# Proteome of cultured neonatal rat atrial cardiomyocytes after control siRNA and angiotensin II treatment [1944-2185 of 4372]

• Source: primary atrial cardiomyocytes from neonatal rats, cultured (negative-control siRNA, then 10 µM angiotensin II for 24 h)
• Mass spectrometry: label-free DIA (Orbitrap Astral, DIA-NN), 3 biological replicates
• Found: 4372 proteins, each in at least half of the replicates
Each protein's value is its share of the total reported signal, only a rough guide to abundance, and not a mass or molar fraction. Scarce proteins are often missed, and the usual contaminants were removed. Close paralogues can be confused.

• peptidylprolyl isomerase (Fkbp11) — 58 ppm
• Nidogen-2 (Nid2) — 58 ppm
• Annexin (Anxa11) — 58 ppm
• Coenzyme A synthase (Coasy) — 58 ppm
• Cytoplasmic dynein 1 intermediate chain 2 (Dync1i2) — 58 ppm
• Di-N-acetylchitobiase (Ctbs) — 58 ppm
• Shroom family member 3 (Shroom3) — 58 ppm
• Unc-45 myosin chaperone B (Unc45b) — 58 ppm
• Mitochondrial import inner membrane translocase subunit Tim23 (Timm23) — 58 ppm
• Tryptophan--tRNA ligase, cytoplasmic (Wars1) — 58 ppm
• LOC683983 protein (Nup43) — 58 ppm
• isoleucine--tRNA ligase (Iars1) — 58 ppm
• Large ribosomal subunit protein mL64 (Gadd45gip1) — 58 ppm
• RNA-binding protein 20 (Rbm20) — 57 ppm
• Endothelial differentiation-related factor 1 (Edf1) — 57 ppm
• AP-3 complex subunit mu-1 (Ap3m1) — 57 ppm
• ATP-citrate synthase (Acly) — 57 ppm
• Coiled-coil domain-containing protein 90B, mitochondrial (Ccdc90b) — 57 ppm
• Proteasome subunit beta type-9 (Psmb9) — 57 ppm
• Cytosolic non-specific dipeptidase (Cndp2) — 57 ppm
• Syntaxin-binding protein 1 (Stxbp1) — 57 ppm
• Death domain-containing membrane protein NRADD (Nradd) — 57 ppm
• Chromosome alignment maintaining phosphoprotein 1 (Champ1) — 57 ppm
• Complement C1q tumor necrosis factor-related protein 5 (C1qtnf5) — 57 ppm
• Chromobox 5 (Cbx5) — 57 ppm
• SWI/SNF-related matrix-associated actin-dependent regulator of chromatin subfamily A member 4 (Smarca4) — 57 ppm
• GPI-anchor transamidase (Pigk) — 57 ppm
• Sad1 and UNC84 domain containing 1 (Sun1) — 57 ppm
• dolichyl-phosphate-mannose--protein mannosyltransferase (Tmtc3) — 57 ppm
• Protein phosphatase 1B (Ppm1b) — 57 ppm
• DNA-directed RNA polymerases I, II, and III subunit RPABC2 (Polr2f) — 57 ppm
• Adipocyte plasma membrane-associated protein (Apmap) — 57 ppm
• Transformer 2 alpha (Tra2a) — 57 ppm
• ADP-ribosylation factor 6 (Arf6) — 57 ppm
• Choline/ethanolaminephosphotransferase 1 (Cept1) — 56 ppm
• Mitochondrial import inner membrane translocase subunit TIM14 (Dnajc19) — 56 ppm
• Deoxyguanosine kinase (Dguok) — 56 ppm
• Large ribosomal subunit protein uL1m (Mrpl1) — 56 ppm
• C-terminal-binding protein 2 (Ctbp2) — 56 ppm
• Sorcin (Sri) — 56 ppm
• Eukaryotic translation initiation factor 5 (Eif5) — 56 ppm
• Endoplasmic reticulum-Golgi intermediate compartment protein (Ergic3) — 56 ppm
• palmitoyl-protein hydrolase (Lyplal1) — 56 ppm
• Immunity-related GTPase family M protein (Irgm) — 56 ppm
• GATA zinc finger domain containing 2B (Gatad2b) — 56 ppm
• RAD21 cohesin complex component (Rad21) — 56 ppm
• Receptor (chemosensory) transporter protein 4 (Rtp4) — 56 ppm
• Vacuolar protein sorting-associated protein 4A (Vps4a) — 56 ppm
• Eukaryotic translation initiation factor 4C (Eif1ax) — 56 ppm
• Haloacid dehalogenase-like hydrolase domain-containing protein 3 (Hdhd3) — 56 ppm
• Golgin B1 (Golgb1) — 56 ppm
• Sphingolipid delta(4)-desaturase DES1 (Degs1) — 56 ppm
• RNA binding motif, single stranded interacting protein 3 (Rbms3) — 56 ppm
• Double PHD fingers 3 (Dpf3) — 56 ppm
• Coatomer subunit beta (Copb1) — 56 ppm
• Sec1 family domain-containing protein 1 (Scfd1) — 55 ppm
• Chromobox 1 (Cbx1) — 55 ppm
• Transcription and mRNA export factor ENY2 (Eny2) — 55 ppm
• Phospholipase B-like 1 (Plbd1) — 55 ppm
• Serine/threonine-protein phosphatase 1 regulatory subunit 10 (Ppp1r10) — 55 ppm
• Delta(14)-sterol reductase LBR (Lbr) — 55 ppm
• Beta-catenin-like protein 1 (Ctnnbl1) — 55 ppm
• Synthesis of cytochrome C oxidase 1 (Sco1) — 55 ppm
• Presenilin-1 (Psen1) — 55 ppm
• Protein phosphatase 1G (Ppm1g) — 55 ppm
• Mitochondrial glutamate carrier 1 (Slc25a22) — 55 ppm
• Target of myb1 membrane trafficking protein (Tom1) — 55 ppm
• Ras-related protein Rab-31 (Rab31) — 55 ppm
• Retinol dehydrogenase 11 (Rdh11) — 55 ppm
• Phytanoyl-CoA dioxygenase, peroxisomal (Phyh) — 55 ppm
• Sphingosine-1-phosphate lyase 1 (Sgpl1) — 55 ppm
• Phospholipid phosphatase 1 (Plpp1) — 55 ppm
• Eukaryotic peptide chain release factor subunit 1 (Etf1) — 55 ppm
• Peptidyl-prolyl cis-trans isomerase G (Ppig) — 55 ppm
• Ras-related protein Rab-13 (Rab13) — 55 ppm
• Mitochondrial inner membrane m-AAA protease component paraplegin (Spg7) — 55 ppm
• Vacuolar protein sorting-associated protein 29 (Vps29) — 55 ppm
• Translocase of outer mitochondrial membrane 5 (Tomm5) — 55 ppm
• Extended synaptotagmin-1 (Esyt1) — 55 ppm
• SEC63 homolog, protein translocation regulator (Sec63) — 55 ppm
• MAP7 domain-containing protein 1 (Map7d1) — 54 ppm
• Epsilon-sarcoglycan (Sgce) — 54 ppm
• Protein 4.1 (Epb41) — 54 ppm
• 2-iminobutanoate/2-iminopropanoate deaminase (Rida) — 54 ppm
• Heat shock 70 kDa protein 13 (Hspa13) — 54 ppm
• Retinol dehydrogenase 14 (Rdh14) — 54 ppm
• Cleavage stimulation factor subunit 3 (Cstf3) — 54 ppm
• Delta(24)-sterol reductase (Dhcr24) — 54 ppm
• Trafficking protein particle complex subunit 8 (Trappc8) — 54 ppm
• Protein Niban 2 (Niban2) — 54 ppm
• Myoferlin (Myof) — 54 ppm
• Alcohol dehydrogenase class-3 (Adh5) — 54 ppm
• FERM domain containing kindlin 2 (Fermt2) — 54 ppm
• 3-oxoacyl-[acyl-carrier-protein] reductase (Cbr4) — 54 ppm
• Proline-, glutamic acid- and leucine-rich protein 1 (Pelp1) — 54 ppm
• PPFIA binding protein 1 (Ppfibp1) — 54 ppm
• Family with sequence similarity 120A (Fam120a) — 54 ppm
• Crk-like protein (Crkl) — 54 ppm
• Lipoprotein lipase (Lpl) — 54 ppm
• Large ribosomal subunit protein uL23m (Mrpl23) — 54 ppm
• NHL repeat containing 3 (Nhlrc3) — 54 ppm
• SEC24 homolog D, COPII coat complex component (Sec24d) — 54 ppm
• Cathepsin F (Ctsf) — 54 ppm
• Protocadherin 7 (Pcdh7) — 54 ppm
• V-type proton ATPase subunit E 1 (Atp6v1e1) — 54 ppm
• Serine and arginine repetitive matrix 1 (Srrm1) — 54 ppm
• WD repeat domain 43 (Wdr43) — 54 ppm
• RNA-binding protein 5 (Rbm5) — 54 ppm
• Actin-related protein 2/3 complex subunit 3 (Arpc3) — 54 ppm
• Protein canopy homolog 3 (Cnpy3) — 54 ppm
• Small glutamine-rich tetratricopeptide repeat-containing protein alpha (Sgta) — 53 ppm
• Serine/threonine-protein kinase OSR1 (Oxsr1) — 53 ppm
• Golgin subfamily A member 4 (Golga4) — 53 ppm
• Translation initiation factor IF-2, mitochondrial (Mtif2) — 53 ppm
• Large ribosomal subunit protein mL43 (Mrpl43) — 53 ppm
• Glyoxalase domain-containing protein 4 (Glod4) — 53 ppm
• Atypical kinase COQ8B, mitochondrial (Coq8b) — 53 ppm
• G3BP stress granule assembly factor 2 (G3bp2) — 53 ppm
• Transaldolase (Taldo1) — 53 ppm
• RAB5B, member RAS oncogene family (Rab5b) — 53 ppm
• CD151 antigen (Cd151) — 53 ppm
• Uncharacterized LOC103691165 (LOC134485139) — 53 ppm
• GRB10 interacting GYF protein 2 (Gigyf2) — 53 ppm
• Deoxyhypusine hydroxylase (Dohh) — 53 ppm
• Ceruloplasmin (Cp) — 53 ppm
• 2-oxoglutarate dehydrogenase-like, mitochondrial (Ogdhl) — 53 ppm
• Glycerophosphodiester phosphodiesterase 1 (Gde1) — 53 ppm
• Proliferating cell nuclear antigen (Pcna) — 53 ppm
• Neurabin-2 (Ppp1r9b) — 53 ppm
• MOB-like protein phocein (Mob4) — 53 ppm
• Long-chain fatty acid transport protein 1 (Slc27a1) — 53 ppm
• Ras-related protein Rab-8B (Rab8b) — 53 ppm
• Nuclear pore complex protein Nup50 (Nup50) — 53 ppm
• Sorbin and SH3 domain containing 3 (Sorbs3) — 53 ppm
• AFG3 (ATPase family gene 3)-like 1 (Afg3l1) — 53 ppm
• Eukaryotic translation initiation factor 1A (Eif1a) — 53 ppm
• Peroxisomal membrane protein PEX14 (Pex14) — 53 ppm
• Sulfide quinone oxidoreductase (Sqor) — 52 ppm
• Coronin (Coro1c) — 52 ppm
• Protein Dr1 (Dr1) — 52 ppm
• Endoplasmic reticulum junction formation protein lunapark (Lnpk) — 52 ppm
• Karyopherin subunit alpha 4 (Kpna4) — 52 ppm
• Ras-related protein Rab-8A (Rab8a) — 52 ppm
• Endoribonuclease LACTB2 (Lactb2) — 52 ppm
• Phenylalanine--tRNA ligase alpha subunit (Farsa) — 52 ppm
• Synaptopodin 2 (Synpo2) — 52 ppm
• Protein disulfide-isomerase A5 (Pdia5) — 52 ppm
• Afadin (Afdn) — 52 ppm
• Translocase of inner mitochondrial membrane 17b (Timm17b) — 52 ppm
• Marker of proliferation Ki-67 (Mki67) — 52 ppm
• Myotrophin (Mtpn) — 52 ppm
• Alpha-adducin (Add1) — 52 ppm
• Dihydropteridine reductase (Qdpr) — 52 ppm
• Chloride intracellular channel protein 5 (Clic5) — 52 ppm
• Perilipin (Plin2) — 52 ppm
• Cytochrome b5 type B (Cyb5b) — 52 ppm
• Nucleoporin 37 (Nup37) — 52 ppm
• Mitochondrial Rho GTPase 2 (Rhot2) — 52 ppm
• LSM6 homolog, U6 small nuclear RNA and mRNA degradation associated (Lsm6) — 52 ppm
• Syntaxin-7 (Stx7) — 52 ppm
• 14-3-3 protein theta (Ywhaq) — 52 ppm
• ORM1-like protein 3 (Ormdl3) — 51 ppm
• All-trans-retinol 13,14-reductase (Retsat) — 51 ppm
• Discoidin, CUB and LCCL domain-containing protein 2 (Dcbld2) — 51 ppm
• Septin-9 (Septin9) — 51 ppm
• Transforming growth factor beta-1-induced transcript 1 protein (Tgfb1i1) — 51 ppm
• SEC23 interacting protein (Sec23ip) — 51 ppm
• Threonine synthase-like 1 (Thnsl1) — 51 ppm
• Ubiquitin-associated protein 2 (Ubap2) — 51 ppm
• Heme oxygenase 2 (Hmox2) — 51 ppm
• Protein phosphatase 1 regulatory subunit 7 (Ppp1r7) — 51 ppm
• Splicing factor, arginine/serine-rich 19 (Scaf1) — 51 ppm
• Small muscular protein (Smpx) — 51 ppm
• Mitogen-activated protein kinase 1 (Mapk1) — 51 ppm
• Peroxisomal trans-2-enoyl-CoA reductase (Pecr) — 51 ppm
• Luc7-like protein (Luc7l3) — 51 ppm
• BAF chromatin remodeling complex subunit BCL7C (Bcl7c) — 51 ppm
• Nuclear migration protein nudC (Nudc) — 51 ppm
• Deoxyuridine 5'-triphosphate nucleotidohydrolase (Dut) — 51 ppm
• Striatin-3 (Strn3) — 51 ppm
• Small nuclear ribonucleoprotein polypeptide B2 (Snrpb2) — 51 ppm
• Cytokine-like nuclear factor N-PAC (Glyr1) — 51 ppm
• ubiquitinyl hydrolase 1 (Usp39) — 51 ppm
• Ribosomal L1 domain containing 1 (Rsl1d1) — 51 ppm
• Proteolipid protein 2 (Plp2) — 51 ppm
• SWI/SNF related, matrix associated, actin dependent regulator of chromatin, subfamily a, member 5 (Smarca5) — 51 ppm
• NAD-dependent protein deacylase sirtuin-5, mitochondrial (Sirt5) — 51 ppm
• ATP-binding cassette subfamily C member 4 (Abcc4) — 51 ppm
• UDP-glucose 6-dehydrogenase (Ugdh) — 51 ppm
• Nucleoporin 205 (Nup205) — 50 ppm
• UV excision repair protein RAD23 (Rad23a) — 50 ppm
• Structural maintenance of chromosomes protein 3 (Smc3) — 50 ppm
• D-2-hydroxyglutarate dehydrogenase, mitochondrial (D2hgdh) — 50 ppm
• DDB1- and CUL4-associated factor 8 (Dcaf8) — 50 ppm
• Dolichol-phosphate mannosyltransferase subunit 3 (Dpm3) — 50 ppm
• Thimet oligopeptidase (Thop1) — 50 ppm
• Translational activator of cytochrome c oxidase 1 (Taco1) — 50 ppm
• Leucine rich repeat containing 47 (Lrrc47) — 50 ppm
• Lanosterol synthase (Lss) — 50 ppm
• Superkiller complex protein 8 (Skic8) — 50 ppm
• Prefoldin subunit 2 (Pfdn2) — 50 ppm
• Ubiquitin-conjugating enzyme E2M (Ube2m) — 50 ppm
• Tropomodulin 3 (Tmod3) — 50 ppm
• Inactive hydroxysteroid dehydrogenase-like protein 1 (Hsdl1) — 50 ppm
• Periostin (Postn) — 50 ppm
• inorganic diphosphatase (Ppa1) — 50 ppm
• Glutathione S-transferase omega-1 (Gsto1) — 50 ppm
• Regulator of chromosome condensation 2 (Rcc2) — 49 ppm
• GATA zinc finger domain containing 2A (Gatad2a) — 49 ppm
• Transmembrane protein 214 (Tmem214) — 49 ppm
• RNA polymerase II-associated factor 1 homolog (Paf1) — 49 ppm
• EH domain binding protein 1-like 1 (Ehbp1l1) — 49 ppm
• Splicing regulatory glutamic acid and lysine rich protein 1 (Srek1) — 49 ppm
• GTP-binding protein Rheb (Rheb) — 49 ppm
• LIM domain-containing protein 1 (Limd1) — 49 ppm
• Kynurenine--oxoglutarate transaminase 3 (Kyat3) — 49 ppm
• Peptide deformylase (Pdf) — 49 ppm
• Tubulin folding cofactor B (Tbcb) — 49 ppm
• Protein IWS1 homolog (Iws1) — 49 ppm
• Transforming, acidic coiled-coil containing protein 1 (Tacc1) — 49 ppm
• Tripartite motif-containing 25 (Trim25) — 49 ppm
• N-acetyl-D-glucosamine kinase (Nagk) — 49 ppm
• ATP-dependent 6-phosphofructokinase, platelet type (Pfkp) — 49 ppm
• Serine/threonine-protein kinase 24 (Stk24) — 49 ppm
• Actin-related protein 2/3 complex subunit 1A (Arpc1a) — 49 ppm
• Proline-rich coiled-coil 2C (Prrc2c) — 49 ppm
• ATP-dependent (S)-NAD(P)H-hydrate dehydratase (Naxd) — 49 ppm
• Galactokinase 1 (Galk1) — 49 ppm
• Thy-1 membrane glycoprotein (Thy1) — 49 ppm
• Stromal cell derived factor 2 (Sdf2) — 49 ppm
• COP9 signalosome complex subunit 3 (Cops3) — 49 ppm
• Plasma membrane calcium-transporting ATPase 1 (Atp2b1) — 49 ppm
• Regulator of microtubule dynamics protein 3 (Rmdn3) — 49 ppm
• Nuclear pore complex protein Nup155 (Nup155) — 49 ppm
• Importin subunit alpha (Kpna3) — 49 ppm
• 2'-5'-oligoadenylate synthase 1A (Oas1a) — 49 ppm
• Sorting nexin-2 (Snx2) — 49 ppm
• MIA SH3 domain ER export factor 2 (Mia2) — 49 ppm
• Vacuolar protein sorting-associated protein 26A (Vps26a) — 48 ppm
• Eukaryotic translation initiation factor 3 subunit L (Eif3l) — 48 ppm
• 7-dehydrocholesterol reductase (Dhcr7) — 48 ppm
• GMP reductase 1 (Gmpr) — 48 ppm